## Mus musculus Ras-related protein Rab-1A (Rab1)

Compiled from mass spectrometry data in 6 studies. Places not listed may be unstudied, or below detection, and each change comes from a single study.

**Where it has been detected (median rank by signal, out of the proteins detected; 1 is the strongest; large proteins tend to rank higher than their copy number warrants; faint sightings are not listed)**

- ML-1 cells: no. 350 of 7000 (1 study)
- Hepa 1-6 cells: no. 410 of 4500 (1 study)

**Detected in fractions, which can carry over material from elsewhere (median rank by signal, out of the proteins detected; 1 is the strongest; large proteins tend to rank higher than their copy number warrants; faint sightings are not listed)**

- MH-S cells, extracellular vesicles: no. 120 of 4300 (1 study)
- K7M2 cells, extracellular vesicles: no. 94 of 700 (1 study)
- 67NR cells, extracellular vesicles: no. 110 of 510 (1 study)
- retina, membranes: no. 240 of 1100 (1 study)

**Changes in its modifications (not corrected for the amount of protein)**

- Y5 phosphorylation (Q5SW88): pilocarpine-induced status epilepticus vs mock treatment, both 24 h after, diazepam given to both [hippocampus of adult male C57BL/6N mice]: 1.3-fold higher (n=4)